Saccharomyces cerevisiae Trehalose-phosphatase (TPS2)

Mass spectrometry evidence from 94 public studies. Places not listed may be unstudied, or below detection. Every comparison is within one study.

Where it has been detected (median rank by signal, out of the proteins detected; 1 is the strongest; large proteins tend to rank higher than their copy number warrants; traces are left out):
colonies  #410 of 2500 (1 study)
cultured cells  #530 of 3000 (85 studies, middle half 330 to 750)
meiotic cells  #630 of 2600 (1 study)

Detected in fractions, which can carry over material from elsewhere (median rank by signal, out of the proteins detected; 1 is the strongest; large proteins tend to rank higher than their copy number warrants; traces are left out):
cultured cells, crude membranes  #120 of 3500 (1 study)
cultured cells, carbonate-washed membranes  #390 of 2900 (1 study)
cultured cells, soluble fraction  #540 of 2700 (3 studies, 400 to 610)
cultured cells, chromatin  #800 of 4300 (2 studies, 600 to 1000)
cultured cells, insoluble fraction  #720 of 3000 (2 studies, 670 to 760)
cultured cells, mitochondria  #820 of 3000 (1 study)

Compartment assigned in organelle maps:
cytosol  yeast cells

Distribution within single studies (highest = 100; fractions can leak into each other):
fractions of cultured cells: whole 100, crude membranes 91, carbonate-washed membranes 50, ER membranes, Rtn1 immunoisolation 19
fractions of cultured cells: 78,000 g pellet 100, cytosol 86, 24,000 g pellet 47, 12,000 g pellet 33, down to 3,000 g pellet 24

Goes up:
wild-type Saccharomyces cerevisiae cells grown in SCD medium | tunicamycin (4 h) vs untreated | 3.7× (n=4)
wild-type Saccharomyces cerevisiae cells grown in SCD medium | rpn4 deletion vs wild type, both untreated | 1.8× (n=4)
wild-type Saccharomyces cerevisiae cells grown in SCD medium | tunicamycin (4 h) vs untreated, in rpn4 deletion cells | 2.2× (n=4)
Saccharomyces cerevisiae cultures (total lysate) | 42 °C for 30 min vs 25 °C | 2.3× (n=3)
soluble fraction of Saccharomyces cerevisiae cultures | 37 °C for 30 min vs 25 °C | 3× (n=6)
soluble fraction of Saccharomyces cerevisiae cultures | 42 °C for 30 min vs 25 °C | 1.9× (n=6)
soluble fraction of Saccharomyces cerevisiae cultures | 37 °C for 30 min then recovery at 25 °C vs 25 °C | 2.8× (n=3)
Saccharomyces cerevisiae cells in culture, treated with bortezomib | heat stress 37 °C for 30 min vs 25 °C, both with bortezomib | 3.2× (n=3)
Saccharomyces cerevisiae cells grown in synthetic complete glucose medium | ups1Δ vs wild type | 1.6× (n=4)
Saccharomyces cerevisiae cells | 42 °C for 60 min vs 25 °C, wild type | 2.5× (n=3)
Saccharomyces cerevisiae cells | 37 °C for 60 min vs 25 °C, wild type | 2.4× (n=3)
Saccharomyces cerevisiae cells | 37 °C for 60 min vs 25 °C, Hsf1-depleted Msn2/4-deleted cells | 2.1× (n=3)
Saccharomyces cerevisiae anchor-away strain cells | 42 °C for 30 min vs 25 °C, control strain | 2.5× (n=3)
sucrose gradient fractions of formaldehyde-crosslinked cytoplasmic extracts from Saccharomyces cerevisiae BY4741 cells | 0.45 mM H2O2 (15 min) vs untreated, monosome fraction | 5.8× (n=4)
sucrose gradient fractions of formaldehyde-crosslinked cytoplasmic extracts from Saccharomyces cerevisiae BY4741 cells | 10 mM 3-AT (15 min) vs untreated, monosome fraction | 4.9× (n=4)
Saccharomyces cerevisiae BY4741 yeast cells | spe1 deletion vs wild type, both under 6 h nitrogen starvation | 1.5× (n=4)
Saccharomyces cerevisiae BY4741 cells grown in YPD | 41°C for 4 h vs 25°C, in wild-type | 2.5× (n=3)
formaldehyde cross-linked total lysate (low-speed clarified) of Saccharomyces cerevisiae cells expressing Myc-tagged Tpk3 | heat stress (39 C) vs unstressed | 1.8× (n=3)
high-speed sedimentation fractions of cross-linked lysate of Saccharomyces cerevisiae cells expressing Myc-tagged Tpk3 | heat stress (39 C) vs unstressed, supernatant fraction | 1.8× (n=3)
Saccharomyces cerevisiae BY4741 cells | 2 h glycerol at 37°C vs glucose, wild type | 3× (n=4)
whole-cell homogenate of Saccharomyces cerevisiae (strain SSY122) cells grown in SCD medium | 8 mM DTT (2 h) vs untreated | 1.7× (n=3)
whole-cell homogenate of Saccharomyces cerevisiae (strain SSY122) cells grown in SCD medium | 2 ug/ml tunicamycin (3 h) vs untreated | 1.8× (n=3)
Saccharomyces cerevisiae cells | ethanol vs glucose as carbon source, wild type | 2.6× (n=4)
haploid Saccharomyces cerevisiae cells grown in SCD medium | prior heat shock vs no heat shock, 20 h glucose starvation with antimycin A | 1.6× (n=4)
mitochondria isolated from Saccharomyces cerevisiae YPH499 cells | 37 °C vs 23 °C in wild type | 2× (n=4)

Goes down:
Saccharomyces cerevisiae P1 strain colonies grown 4 days on GMA medium | whi2 deletion vs wild type | 1.6× (n=3)
Saccharomyces cerevisiae P1 strain colonies grown 4 days on GMA medium | psr1 psr2 double deletion vs wild type | 1.7× (n=3)
Saccharomyces cerevisiae cells | Hsf1 depletion with Msn2/Msn4 deletion vs wild type, at 25 °C | 2.3× (n=3)
Saccharomyces cerevisiae cells | Hsf1 depletion with Msn2/Msn4 deletion vs wild type, at 37 °C for 60 min | 2.8× (n=3)
Saccharomyces cerevisiae cells | Hsf1 depletion with Msn2/Msn4 deletion vs wild type, at 42 °C for 60 min | 5.4× (n=3)
Saccharomyces cerevisiae anchor-away strain cells | Hsf1 depletion with Msn2/Msn4 deletion vs control strain, at 25 °C | 2.5× (n=3); this study has 2 more such comparisons
Saccharomyces cerevisiae cells | 2 h recovery vs YPE growth, wild type | 2× (n=3)
diploid SK1 budding yeast cells | 10 h vs 0 h in sporulation medium | 1.9× (n=3)
Saccharomyces cerevisiae BY4741 cells grown in YPD | tif51A-3 eIF5A mutant vs wild-type, both at 25°C | 1.7× (n=3)
Saccharomyces cerevisiae W303-derived yeast cells | pho81 deletion vs wild type, both under phosphate starvation | 1.7× (n=3)
Saccharomyces cerevisiae W303-derived yeast cells | atg13 pho81 double deletion vs wild type, both under phosphate starvation | 1.6× (n=3)
whole cells of Saccharomyces cerevisiae strain BY4741 | oleate vs glucose as carbon source | 1.7× (n=4)

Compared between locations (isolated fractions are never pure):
high-speed sedimentation fractions of cross-linked lysate of Saccharomyces cerevisiae cells expressing Myc-tagged Tpk3 | pellet vs supernatant fraction, unstressed | 16× lower (n=3)
Saccharomyces cerevisiae cells expressing Elo3 bait grown in SCD complete medium | Elo3-isolated ER membranes vs whole cell lysate | 2.8× lower (n=3)
Saccharomyces cerevisiae cells expressing Rtn1 bait grown in SCD complete medium | Rtn1-isolated ER membranes vs whole cell lysate | 2.7× lower (n=3)

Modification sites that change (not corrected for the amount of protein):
S271 phosphorylation (P31688): Saccharomyces cerevisiae cells grown in SD medium | 8 days of starvation vs exponential growth, both untreated | quantified only in day 8 untreated (n=3)
S350 phosphorylation (P31688): Saccharomyces cerevisiae cells grown in synthetic dextrose complete medium | rapamycin for 1 h vs untreated, in npr1 deletion cells | 1.6× higher (n=3)
S890 phosphorylation (P31688): Saccharomyces cerevisiae cells grown in synthetic dextrose complete medium | rim15 deletion vs wild type, both treated with rapamycin for 1 h | 2.4× lower (n=3)
S890 phosphorylation (P31688): Saccharomyces cerevisiae cells grown in synthetic dextrose complete medium | rapamycin for 1 h vs untreated, in npr1 deletion cells | 1.6× higher (n=3)
S9 phosphorylation (P31688): Saccharomyces cerevisiae cells grown in synthetic dextrose complete medium | rapamycin for 1 h vs untreated, in npr1 deletion cells | 1.9× higher (n=3)
T583 phosphorylation (P31688): Saccharomyces cerevisiae cells grown in synthetic dextrose complete medium | rapamycin for 1 h vs untreated, in npr1 deletion cells | 2.1× higher (n=3)
T583 phosphorylation (P31688): Saccharomyces cerevisiae wild-type cells grown in synthetic dextrose complete medium | nitrogen starvation vs exponential growth, wild type | 1.6× higher (n=6)